## Newly made secreted proteins of human HCT116 colon cancer cells in 1% serum: HPG-labelled versus methionine-control click pull-downs

Human HCT116 colorectal carcinoma cells were moved to methionine-free medium with 1% fetal bovine serum and fed either L-homopropargylglycine (HPG) or ordinary methionine for 6 h. HPG is a methionine analogue carrying an alkyne, so it is built into proteins made during the labelling window. Secreted proteins were then tagged with biotin-azide by click chemistry and captured on streptavidin beads. The methionine-fed cells go through the same capture, so anything they yield marks background binding or unlabelled serum protein.

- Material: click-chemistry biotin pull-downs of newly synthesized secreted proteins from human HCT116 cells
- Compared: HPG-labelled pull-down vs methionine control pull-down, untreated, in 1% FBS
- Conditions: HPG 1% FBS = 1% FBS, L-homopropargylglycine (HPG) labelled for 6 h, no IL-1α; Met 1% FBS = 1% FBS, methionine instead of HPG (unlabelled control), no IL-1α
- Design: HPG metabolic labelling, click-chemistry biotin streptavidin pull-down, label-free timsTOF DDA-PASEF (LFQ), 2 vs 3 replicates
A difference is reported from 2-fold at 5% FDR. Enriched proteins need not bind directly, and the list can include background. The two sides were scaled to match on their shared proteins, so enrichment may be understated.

Of 18 proteins tested, 7 were enriched.

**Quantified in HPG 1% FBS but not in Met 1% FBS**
CLU (Clusterin): 2/2 replicates; QSOX1 (Sulfhydryl oxidase 1): 2/2 replicates; IGFBP2 (Insulin-like growth factor-binding protein 2): 2/2 replicates; APP (Amyloid-beta precursor protein): 2/2 replicates; CLSTN1 (Calsyntenin-1): 2/2 replicates; LGALS3BP (Galectin-3-binding protein): 2/2 replicates; CST3 (Cystatin-C): 2/2 replicates.

Each of these seven proteins is either a classic secreted protein (clusterin, cystatin C, IGFBP2, galectin-3-binding protein, the secretory-pathway oxidase QSOX1) or a membrane protein whose ectodomain is shed into the medium (amyloid precursor protein, calsyntenin-1). "Only in test" means these proteins were not detected in the methionine-control captures, not that the cells lack them in that condition.